## Bacteroides thetaiotaomicron BT_4047 Alpha-2-macroglobulin-like protein

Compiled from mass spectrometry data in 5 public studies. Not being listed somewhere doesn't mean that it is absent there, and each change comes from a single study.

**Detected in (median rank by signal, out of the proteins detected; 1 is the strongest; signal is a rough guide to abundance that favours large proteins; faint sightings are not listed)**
cultured cells | no. 350 of 1900 (4 studies, 160 to 840)
cultured cells (Bacteroides thetaiotaomicron with Agathobacter rectalis) | no. 600 of 2000 (1 study)

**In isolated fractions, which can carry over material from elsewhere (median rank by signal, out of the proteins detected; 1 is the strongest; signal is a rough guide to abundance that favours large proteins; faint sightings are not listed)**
cultured cells, membranes | no. 200 of 3200 (1 study)

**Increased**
BT1221 (G6PDH) deletion vs wild type — whole cells of Bacteroides thetaiotaomicron VPI-5482 — 1.9-fold (n=6)
rokA (glucokinase) deletion vs wild type — whole cells of Bacteroides thetaiotaomicron VPI-5482 — 2.2-fold (n=5)
rokA deletion in ppGpp0 background vs ppGpp0 alone — whole cells of Bacteroides thetaiotaomicron VPI-5482 — 1.7-fold (n=6)

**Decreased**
co-culture with Agathobacter rectalis vs mono-culture — Bacteroides thetaiotaomicron grown anaerobically in mGAM medium — 1.5-fold (n=4)